Glycine max PDIS-2 – Protein disulfide isomerase S-2

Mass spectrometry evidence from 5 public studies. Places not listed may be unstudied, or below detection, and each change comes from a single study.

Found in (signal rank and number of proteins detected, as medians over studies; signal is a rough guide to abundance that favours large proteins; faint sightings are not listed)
- radicle — #730 of 3100 (1 study)
- alternative protein food — #1000 of 4300 (1 study)
- tempeh (microbial community with Glycine max) — #630 of 1100 (1 study)
- seed — #1200 of 3500 (1 study)
- root — #2200 of 5500 (1 study)